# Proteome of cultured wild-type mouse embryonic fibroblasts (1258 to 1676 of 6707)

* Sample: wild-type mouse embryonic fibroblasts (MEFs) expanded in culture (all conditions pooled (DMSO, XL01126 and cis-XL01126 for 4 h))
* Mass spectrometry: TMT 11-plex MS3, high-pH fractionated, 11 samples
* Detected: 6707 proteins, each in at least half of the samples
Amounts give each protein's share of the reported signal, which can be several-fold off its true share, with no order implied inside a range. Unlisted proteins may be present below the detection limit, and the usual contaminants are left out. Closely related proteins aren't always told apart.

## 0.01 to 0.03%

| gene name | description |
| --- | --- |
| Aak1 | AP2-associated protein kinase 1 |
| Abcc1 | Multidrug resistance-associated protein 1 |
| Abcd3 | ATP-binding cassette sub-family D member 3 |
| Abcf3 | ATP-binding cassette sub-family F member 3 |
| Abracl | Costars family protein ABRACL |
| Acadm | Medium-chain specific acyl-CoA dehydrogenase, mitochondrial |
| Acadsb | Short/branched chain specific acyl-CoA dehydrogenase, mitochondrial |
| Actr10 | Actin-related protein 10 |
| Adsl | Adenylosuccinate lyase |
| Aebp1 | Adipocyte enhancer-binding protein 1 |
| Agfg1 | Arf-GAP domain and FG repeat-containing protein 1 |
| Aimp2 | Aminoacyl tRNA synthase complex-interacting multifunctional protein 2 |
| Aip | AH receptor-interacting protein |
| Akt1 | RAC-alpha serine/threonine-protein kinase |
| Aldh9a1 | 4-trimethylaminobutyraldehyde dehydrogenase |
| Anapc1 | Anaphase-promoting complex subunit 1 |
| Anln | Anillin |
| Anp32e | Acidic leucine-rich nuclear phosphoprotein 32 family member E |
| Anxa11 | Annexin A11 |
| Ap1m1 | AP-1 complex subunit mu-1 |
| Apaf1 | Apoptotic protease-activating factor 1 |
| Apool | MICOS complex subunit Mic27 |
| App | Amyloid-beta precursor protein |
| Arf4 | ADP-ribosylation factor 4 |
| Arf6 | ADP-ribosylation factor 6 |
| Arhgap17 | Rho GTPase-activating protein 17 |
| Arhgef40 | Rho guanine nucleotide exchange factor 40 |
| Arih1 | E3 ubiquitin-protein ligase ARIH1 |
| Arl2 | ADP-ribosylation factor-like protein 2 |
| Arl8b | ADP-ribosylation factor-like protein 8B |
| Armc10 | Armadillo repeat-containing protein 10 |
| Arpc5 | Actin-related protein 2/3 complex subunit 5 |
| Arpin | Arpin |
| Asap1 | Arf-GAP with SH3 domain, ANK repeat and PH domain-containing protein 1 |
| Atp1b3 | Sodium/potassium-transporting ATPase subunit beta-3 |
| Atp5if1 | ATPase inhibitor, mitochondrial |
| Atp6v0a1 | V-type proton ATPase 116 kDa subunit a 1 |
| Atrx | Transcriptional regulator ATRX |
| Atxn2 | Ataxin-2 |
| Bag6 | Large proline-rich protein BAG6 |
| Baz1b | Tyrosine-protein kinase BAZ1B |
| Bclaf1 | Bcl-2-associated transcription factor 1 |
| Bpnt1 | 3'(2'),5'-bisphosphate nucleotidase 1 |
| Bpnt2 | Golgi-resident adenosine 3',5'-bisphosphate 3'-phosphatase |
| Brix1 | Ribosome biogenesis protein BRX1 homolog |
| Brox | BRO1 domain-containing protein BROX |
| Bzw2 | eIF5-mimic protein 1 |
| C1qbp | Complement component 1 Q subcomponent-binding protein, mitochondrial |
| Cab39 | Calcium-binding protein 39 |
| Cacybp | Calcyclin-binding protein |
| Cand2 | Cullin-associated NEDD8-dissociated protein 2 |
| Casp8 | Caspase-8 |
| Cbx3 | Chromobox protein homolog 3 |
| Cc2d1b | Coiled-coil and C2 domain-containing protein 1B |
| Ccar1 | Cell division cycle and apoptosis regulator protein 1 |
| Ccdc124 | Coiled-coil domain-containing protein 124 |
| Ccn1 | CCN family member 1 |
| Ccn2 | CCN family member 2 |
| Cd109 | CD109 antigen |
| Cd2ap | CD2-associated protein |
| Cdh2 | Cadherin-2 |
| Cdk4 | Cyclin-dependent kinase 4 |
| Chchd3 | MICOS complex subunit Mic19 |
| Cherp | Calcium homeostasis endoplasmic reticulum protein |
| Chmp3 | Charged multivesicular body protein 3 |
| Clasp2 | CLIP-associating protein 2 |
| Clint1 | Clathrin interactor 1 |
| Clta | Clathrin light chain A |
| Cltb | Clathrin light chain B |
| Cluh | Clustered mitochondria protein homolog |
| Cog1 | Conserved oligomeric Golgi complex subunit 1 |
| Col4a1 | Collagen alpha-1(IV) chain |
| Cope | Coatomer subunit epsilon |
| Cops5 | COP9 signalosome complex subunit 5 |
| Cox5a | Cytochrome c oxidase subunit 5A, mitochondrial |
| Cox5b | Cytochrome c oxidase subunit 5B, mitochondrial |
| Cox6c | Cytochrome c oxidase subunit 6C |
| Cpne3 | Copine-3 |
| Cpt1a | Carnitine O-palmitoyltransferase 1, liver isoform |
| Cpt2 | Carnitine O-palmitoyltransferase 2, mitochondrial |
| Crot | Peroxisomal carnitine O-octanoyltransferase |
| Csnk1a1 | Casein kinase I isoform alpha |
| Cstb | Cystatin-B |
| Ctbp2 | C-terminal-binding protein 2 |
| Ctsa | Lysosomal protective protein |
| Cttnbp2nl | CTTNBP2 N-terminal-like protein |
| Cul2 | Cullin-2 |
| Cul7 | Cullin-7 |
| Cux1 | Homeobox protein cut-like 1 |
| Cyrib | CYFIP-related Rac1 interactor B |
| Dab2 | Disabled homolog 2 |
| Dad1 | Dolichyl-diphosphooligosaccharide--protein glycosyltransferase subunit DAD1 |
| Dag1 | Dystroglycan 1 |
| Dapk3 | Death-associated protein kinase 3 |
| Dclk1 | Serine/threonine-protein kinase DCLK1 |
| Ddah2 | Putative hydrolase DDAH2 |
| Ddrgk1 | DDRGK domain-containing protein 1 |
| Ddx18 | ATP-dependent RNA helicase DDX18 |
| Ddx39a | ATP-dependent RNA helicase DDX39A |
| Ddx42 | ATP-dependent RNA helicase DDX42 |
| Dennd4c | DENN domain-containing protein 4C |
| Dhrs7b | Dehydrogenase/reductase SDR family member 7B |
| Dhx30 | ATP-dependent RNA helicase DHX30 |
| Dnajc1 | DnaJ homolog subfamily C member 1 |
| Dnajc5 | DnaJ homolog subfamily C member 5 |
| Dnajc8 | DnaJ homolog subfamily C member 8 |
| Echs1 | Enoyl-CoA hydratase, mitochondrial |
| Egfr | Epidermal growth factor receptor |
| Ehbp1l1 | EH domain-binding protein 1-like protein 1 |
| Eif4h | Eukaryotic translation initiation factor 4H |
| Elmo2 | Engulfment and cell motility protein 2 |
| Eogt | EGF domain-specific O-linked N-acetylglucosamine transferase |
| Eps15 | Epidermal growth factor receptor substrate 15 |
| Erbin | Erbin |
| Erh | Enhancer of rudimentary homolog |
| Erlin2 | Erlin-2 |
| Ero1a | ERO1-like protein alpha |
| Etfdh | Electron transfer flavoprotein-ubiquinone oxidoreductase, mitochondrial |
| Exoc5 | Exocyst complex component 5 |
| Exoc7 | Exocyst complex component 7 |
| Exoc8 | Exocyst complex component 8 |
| Faf1 | FAS-associated factor 1 |
| Faf2 | FAS-associated factor 2 |
| Fam114a2 | Protein FAM114A2 |
| Fam91a1 | Protein FAM91A1 |
| Fam98b | Protein FAM98B |
| Fat3 | Protocadherin Fat 3 |
| Fat4 | Protocadherin Fat 4 |
| Fblim1 | Filamin-binding LIM protein 1 |
| Fhl2 | Four and a half LIM domains protein 2 |
| Fhl3 | Four and a half LIM domains protein 3 |
| Fhod1 | FH1/FH2 domain-containing protein 1 |
| Fkbp2 | Peptidyl-prolyl cis-trans isomerase FKBP2 |
| Fkbp8 | Peptidyl-prolyl cis-trans isomerase FKBP8 |
| Fmnl3 | Formin-like protein 3 |
| Fndc3b | Fibronectin type III domain-containing protein 3B |
| Ftsj3 | pre-rRNA 2'-O-ribose RNA methyltransferase FTSJ3 |
| Fubp1 | Far upstream element-binding protein 1 |
| Fus | RNA-binding protein FUS |
| Gak | Cyclin-G-associated kinase |
| Gapvd1 | GTPase-activating protein and VPS9 domain-containing protein 1 |
| Gba1 | Lysosomal acid glucosylceramidase |
| Gcc2 | GRIP and coiled-coil domain-containing protein 2 |
| Glipr2 | Golgi-associated plant pathogenesis-related protein 1 |
| Glo1 | Lactoylglutathione lyase |
| Gmfb | Glia maturation factor beta |
| Gmppa | Mannose-1-phosphate guanylyltransferase regulatory subunit alpha |
| Gmppb | Mannose-1-phosphate guanylyltransferase catalytic subunit beta |
| Gnaq | Guanine nucleotide-binding protein G(q) subunit alpha |
| Gng12 | Guanine nucleotide-binding protein G(I)/G(S)/G(O) subunit gamma-12 |
| Gnl3 | Guanine nucleotide-binding protein-like 3 |
| Golga5 | Golgin subfamily A member 5 |
| Grb10 | Growth factor receptor-bound protein 10 |
| Gsk3b | Glycogen synthase kinase-3 beta |
| Gstm5 | Glutathione S-transferase Mu 5 |
| Gtf2i | General transcription factor II-I |
| Gusb | Beta-glucuronidase |
| H1-2 | Histone H1.2 |
| H6pd | GDH/6PGL endoplasmic bifunctional protein |
| Hcfc1 | Host cell factor 1 |
| Hnrnpll | Heterogeneous nuclear ribonucleoprotein L-like |
| Igf2bp2 | Insulin-like growth factor 2 mRNA-binding protein 2 |
| Inpp1 | Inositol polyphosphate 1-phosphatase |
| Inppl1 | Phosphatidylinositol 3,4,5-trisphosphate 5-phosphatase 2 |
| Itpa | Inosine triphosphate pyrophosphatase |
| Kank2 | KN motif and ankyrin repeat domain-containing protein 2 |
| Kif2a | Kinesin-like protein KIF2A |
| Klhdc4 | Kelch domain-containing protein 4 |
| Kntc1 | Kinetochore-associated protein 1 |
| Ldhb | L-lactate dehydrogenase B chain |
| Lmnb2 | Lamin-B2 |
| Lnpep | Leucyl-cystinyl aminopeptidase |
| Lrpap1 | Alpha-2-macroglobulin receptor-associated protein |
| Ltn1 | E3 ubiquitin-protein ligase listerin |
| Luc7l3 | Luc7-like protein 3 |
| Lyar | Cell growth-regulating nucleolar protein |
| Macroh2a2 | Core histone macro-H2A.2 |
| Magoh/Magohb | Protein mago nashi homolog |
| Map2k4 | Dual specificity mitogen-activated protein kinase kinase 4 |
| Map3k20 | Mitogen-activated protein kinase kinase kinase 20 |
| Map4k4 | Mitogen-activated protein kinase kinase kinase kinase 4 |
| Map4k5 | Mitogen-activated protein kinase kinase kinase kinase 5 |
| Map6 | Microtubule-associated protein 6 |
| Mapk3 | Mitogen-activated protein kinase 3 |
| Mapk9 | Mitogen-activated protein kinase 9 |
| Mark3 | MAP/microtubule affinity-regulating kinase 3 |
| Mat2a | S-adenosylmethionine synthase isoform type-2 |
| Mcts1 | Malignant T-cell-amplified sequence 1 |
| Mecr | Enoyl-[acyl-carrier-protein] reductase, mitochondrial |
| Mesd | LRP chaperone MESD |
| Mki67 | Proliferation marker protein Ki-67 |
| Mon1a | Vacuolar fusion protein MON1 homolog A |
| Mon2 | Protein MON2 homolog |
| Mta1 | Metastasis-associated protein MTA1 |
| Mtch1 | Mitochondrial carrier homolog 1 |
| Mtor | Serine/threonine-protein kinase mTOR |
| Myadm | Myeloid-associated differentiation marker |
| Myef2 | Myelin expression factor 2 |
| Myh14 | Myosin-14 |
| Nampt | Nicotinamide phosphoribosyltransferase |
| Naxe | NAD(P)H-hydrate epimerase |
| Ncln | BOS complex subunit NCLN |
| Ncor2 | Nuclear receptor corepressor 2 |
| Ndufa10 | NADH dehydrogenase [ubiquinone] 1 alpha subcomplex subunit 10, mitochondrial |
| Ndufa2 | NADH dehydrogenase [ubiquinone] 1 alpha subcomplex subunit 2 |
| Ndufa4 | Cytochrome c oxidase subunit NDUFA4 |
| Ndufa9 | NADH dehydrogenase [ubiquinone] 1 alpha subcomplex subunit 9, mitochondrial |
| Ndufc2 | NADH dehydrogenase [ubiquinone] 1 subunit C2 |
| Ndufv1 | NADH dehydrogenase [ubiquinone] flavoprotein 1, mitochondrial |
| Ndufv2 | NADH dehydrogenase [ubiquinone] flavoprotein 2, mitochondrial |
| Nek7 | Serine/threonine-protein kinase Nek7 |
| Nemf | Ribosome quality control complex subunit NEMF |
| Niban1 | Protein Niban 1 |
| Nid2 | Nidogen-2 |
| Nif3l1 | NIF3-like protein 1 |
| Nifk | MKI67 FHA domain-interacting nucleolar phosphoprotein |
| Nisch | Nischarin |
| Nit2 | Omega-amidase NIT2 |
| Nln | Neurolysin, mitochondrial |
| Nolc1 | Nucleolar and coiled-body phosphoprotein 1 |
| Nqo1 | NAD(P)H dehydrogenase [quinone] 1 |
| Nras | GTPase NRas |
| Nrp1 | Neuropilin-1 |
| Nt5c | 5'(3')-deoxyribonucleotidase, cytosolic type |
| Nub1 | NEDD8 ultimate buster 1 |
| Nudt21 | Cleavage and polyadenylation specificity factor subunit 5 |
| Nup54 | Nuclear pore complex protein Nup54 |
| Nup62 | Nuclear pore glycoprotein p62 |
| Osbpl3 | Oxysterol-binding protein-related protein 3 |
| Oxsr1 | Serine/threonine-protein kinase OSR1 |
| P10404 | MLV-related proviral Env polyprotein |
| P3h4 | Endoplasmic reticulum protein SC65 |
| Papss1 | Bifunctional 3'-phosphoadenosine 5'-phosphosulfate synthase 1 |
| Pbxip1 | Pre-B-cell leukemia transcription factor-interacting protein 1 |
| Pcca | Propionyl-CoA carboxylase alpha chain, mitochondrial |
| Pcmt1 | Protein-L-isoaspartate(D-aspartate) O-methyltransferase |
| Pcolce | Procollagen C-endopeptidase enhancer 1 |
| Pdzrn3 | E3 ubiquitin-protein ligase PDZRN3 |
| Pebp1 | Phosphatidylethanolamine-binding protein 1 |
| Peg3 | Paternally-expressed gene 3 protein |
| Pes1 | Pescadillo homolog |
| Pfas | Phosphoribosylformylglycinamidine synthase |
| Pfdn5 | Prefoldin subunit 5 |
| Pfdn6 | Prefoldin subunit 6 |
| Pgp | Glycerol-3-phosphate phosphatase |
| Phpt1 | 14 kDa phosphohistidine phosphatase |
| Pik3r4 | Phosphoinositide 3-kinase regulatory subunit 4 |
| Pin1 | Peptidyl-prolyl cis-trans isomerase NIMA-interacting 1 |
| Pitpnb | Phosphatidylinositol transfer protein beta isoform |
| Plcb3 | 1-phosphatidylinositol 4,5-bisphosphate phosphodiesterase beta-3 |
| Plekho2 | Pleckstrin homology domain-containing family O member 2 |
| Plpbp | Pyridoxal phosphate homeostasis protein |
| Plxdc2 | Plexin domain-containing protein 2 |
| Pmpca | Mitochondrial-processing peptidase subunit alpha |
| Pmpcb | Mitochondrial-processing peptidase subunit beta |
| Pofut2 | GDP-fucose protein O-fucosyltransferase 2 |
| Poglut1 | Protein O-glucosyltransferase 1 |
| Polr2a | DNA-directed RNA polymerase II subunit RPB1 |
| Pomp | Proteasome maturation protein |
| Postn | Periostin |
| Ppme1 | Protein phosphatase methylesterase 1 |
| Ppp1r12c | Protein phosphatase 1 regulatory subunit 12C |
| Ppp1r18 | Phostensin |
| Ppp1r7 | Protein phosphatase 1 regulatory subunit 7 |
| Ppp3r1 | Calcineurin subunit B type 1 |
| Ppp5c | Serine/threonine-protein phosphatase 5 |
| Ppp6c | Serine/threonine-protein phosphatase 6 catalytic subunit |
| Prkar2a | cAMP-dependent protein kinase type II-alpha regulatory subunit |
| Prkcsh | Glucosidase 2 subunit beta |
| Prkg1 | cGMP-dependent protein kinase 1 |
| Prmt5 | Protein arginine N-methyltransferase 5 |
| Prpf4 | U4/U6 small nuclear ribonucleoprotein Prp4 |
| Prpf6 | Pre-mRNA-processing factor 6 |
| Prps1 | Ribose-phosphate pyrophosphokinase 1 |
| Prpsap1 | Phosphoribosyl pyrophosphate synthase-associated protein 1 |
| Prune1 | Exopolyphosphatase PRUNE1 |
| Psap | Prosaposin |
| Psmb6 | Proteasome subunit beta type-6 |
| Psmd8 | 26S proteasome non-ATPase regulatory subunit 8 |
| Psme4 | Proteasome activator complex subunit 4 |
| Ptgr1 | Prostaglandin reductase 1 |
| Ptgs2 | Prostaglandin G/H synthase 2 |
| Ptk2 | Focal adhesion kinase 1 |
| Ptma | Prothymosin alpha |
| Ptrh2 | Peptidyl-tRNA hydrolase 2, mitochondrial |
| Pura | Transcriptional activator protein Pur-alpha |
| Purb | Transcriptional regulator protein Pur-beta |
| Q8C3W1 | Uncharacterized protein C1orf198 homolog |
| Q91V76 | Ester hydrolase C11orf54 homolog |
| Rab23 | Ras-related protein Rab-23 |
| Rab35 | Ras-related protein Rab-35 |
| Rab3gap1 | Rab3 GTPase-activating protein catalytic subunit |
| Rab5a | Ras-related protein Rab-5A |
| Rab8a | Ras-related protein Rab-8A |
| Rabep1 | Rab GTPase-binding effector protein 1 |
| Rac1/Rac2/Rac3 | Ras-related C3 botulinum toxin substrate 1 |
| Rad50 | DNA repair protein RAD50 |
| Rae1 | mRNA export factor |
| Raly | RNA-binding protein Raly |
| Rbbp6 | E3 ubiquitin-protein ligase RBBP6 |
| Rbm14 | RNA-binding protein 14 |
| Rbm17 | Splicing factor 45 |
| Rbm25 | RNA-binding protein 25 |
| Rbm3 | RNA-binding protein 3 |
| Rdh11 | Retinol dehydrogenase 11 |
| Relch | RAB11-binding protein RELCH |
| Rexo2 | Oligoribonuclease, mitochondrial |
| Rftn1 | Raftlin |
| Rin1 | Ras and Rab interactor 1 |
| Rnf213 | E3 ubiquitin-protein ligase RNF213 |
| Rnmt | mRNA cap guanine-N(7) methyltransferase |
| RO60 | RNA-binding protein Ro60 |
| Rp2 | Protein XRP2 |
| Rpl22l1 | Ribosomal protein eL22-like 1 |
| Rpl27a | Large ribosomal subunit protein uL15 |
| Rpl36a | Large ribosomal subunit protein eL42 |
| Rps28 | Small ribosomal subunit protein eS28 |
| Rps6ka3 | Ribosomal protein S6 kinase alpha-3 |
| Rragc | Ras-related GTP-binding protein C |
| Safb | Scaffold attachment factor B1 |
| Samd4a | Protein Smaug homolog 1 |
| Sar1b | Small COPII coat GTPase SAR1B |
| Sart1 | U4/U6.U5 tri-snRNP-associated protein 1 |
| Scamp2 | Secretory carrier-associated membrane protein 2 |
| Scamp3 | Secretory carrier-associated membrane protein 3 |
| Scp2 | Sterol carrier protein 2 |
| Scrn1 | Secernin-1 |
| Sec13 | Protein SEC13 homolog |
| Sec16a | Protein transport protein Sec16A |
| Sec61a1 | Protein transport protein Sec61 subunit alpha isoform 1 |
| Selenof | Selenoprotein F |
| Setd3 | Actin-histidine N-methyltransferase |
| Sf1 | Splicing factor 1 |
| Sf3a3 | Splicing factor 3A subunit 3 |
| Sf3b6 | Splicing factor 3B subunit 6 |
| Sgcd | Delta-sarcoglycan |
| Sh3pxd2b | SH3 and PX domain-containing protein 2B |
| Slc12a2 | Solute carrier family 12 member 2 |
| Slc25a1 | Tricarboxylate transport protein, mitochondrial |
| Smap1 | Stromal membrane-associated protein 1 |
| Snap23 | Synaptosomal-associated protein 23 |
| Snrpa | U1 small nuclear ribonucleoprotein A |
| Snrpb2 | U2 small nuclear ribonucleoprotein B'' |
| Snrpg | Small nuclear ribonucleoprotein G |
| Sntb2 | Beta-2-syntrophin |
| Snx1 | Sorting nexin-1 |
| Snx12 | Sorting nexin-12 |
| Snx5 | Sorting nexin-5 |
| Snx7 | Sorting nexin-7 |
| Soat1 | Sterol O-acyltransferase 1 |
| Son | Protein SON |
| Spart | Spartin |
| Spcs2 | Signal peptidase complex subunit 2 |
| Spr | Sepiapterin reductase |
| Sqstm1 | Sequestosome-1 |
| Sra1 | Steroid receptor RNA activator 1 |
| Srpk1 | SRSF protein kinase 1 |
| Srsf6 | Serine/arginine-rich splicing factor 6 |
| Ssr3 | Translocon-associated protein subunit gamma |
| Ssr4 | Translocon-associated protein subunit delta |
| Stam2 | Signal transducing adapter molecule 2 |
| Stat5b | Signal transducer and activator of transcription 5B |
| Stk10 | Serine/threonine-protein kinase 10 |
| Stk24 | Serine/threonine-protein kinase 24 |
| Stoml2 | Stomatin-like protein 2, mitochondrial |
| Strn3 | Striatin-3 |
| Stt3b | Dolichyl-diphosphooligosaccharide--protein glycosyltransferase subunit STT3B |
| Suclg1 | Succinate--CoA ligase [ADP/GDP-forming] subunit alpha, mitochondrial |
| Surf6 | Surfeit locus protein 6 |
| Svil | Supervillin |
| Sympk | Symplekin |
| Syne1 | Nesprin-1 |
| Tbca | Tubulin-specific chaperone A |
| Tbcb | Tubulin-folding cofactor B |
| Tcerg1 | Transcription elongation regulator 1 |
| Thoc2 | THO complex subunit 2 |
| Tm9sf2 | Transmembrane 9 superfamily member 2 |
| Tmed5 | Transmembrane emp24 domain-containing protein 5 |
| Tmed9 | Transmembrane emp24 domain-containing protein 9 |
| Tmem109 | Voltage-gated monoatomic cation channel TMEM109 |
| Tmem214 | Transmembrane protein 214 |
| Tmf1 | TATA element modulatory factor |
| Tmpo | Lamina-associated polypeptide 2, isoforms alpha/zeta |
| Tmtc3 | Protein O-mannosyl-transferase TMTC3 |
| Tomm40 | Mitochondrial import receptor subunit TOM40 homolog |
| Top2a | DNA topoisomerase 2-alpha |
| Tpd52l2 | Tumor protein D54 |
| Trim16 | Tripartite motif-containing protein 16 |
| Tsg101 | Tumor susceptibility gene 101 protein |
| Tsn | Translin |
| Ttc9 | Tetratricopeptide repeat protein 9A |
| Tubgcp2 | Gamma-tubulin complex component 2 |
| Txlna | Alpha-taxilin |
| Txndc12 | Thioredoxin domain-containing protein 12 |
| Txndc9 | Thioredoxin domain-containing protein 9 |
| Ube2k | Ubiquitin-conjugating enzyme E2 K |
| Ube2l3 | Ubiquitin-conjugating enzyme E2 L3 |
| Ube4b | Ubiquitin conjugation factor E4 B |
| Ubqln1 | Ubiquilin-1 |
| Ubxn4 | UBX domain-containing protein 4 |
| Uqcrfs1 | Cytochrome b-c1 complex subunit Rieske, mitochondrial |
| Usp24 | Ubiquitin carboxyl-terminal hydrolase 24 |
| Vac14 | Protein VAC14 homolog |
| Vapb | Vesicle-associated membrane protein-associated protein B |
| Vcam1 | Vascular cell adhesion protein 1 |
| Vps26b | Vacuolar protein sorting-associated protein 26B |
| Vps35l | VPS35 endosomal protein-sorting factor-like |
| Washc4 | WASH complex subunit 4 |
| Wnk1 | Serine/threonine-protein kinase WNK1 |
| Xpo7 | Exportin-7 |
| Xpot | Exportin-T |
| Xrcc6 | X-ray repair cross-complementing protein 6 |
| Xxylt1 | Xyloside xylosyltransferase 1 |
| Ybx3 | Y-box-binding protein 3 |
| Yme1l1 | ATP-dependent zinc metalloprotease YME1L1 |
| Zfr | Zinc finger RNA-binding protein |
| Zmpste24 | CAAX prenyl protease 1 homolog |
| Zw10 | Centromere/kinetochore protein zw10 homolog |
| Zzef1 | Zinc finger ZZ-type and EF-hand domain-containing protein 1 |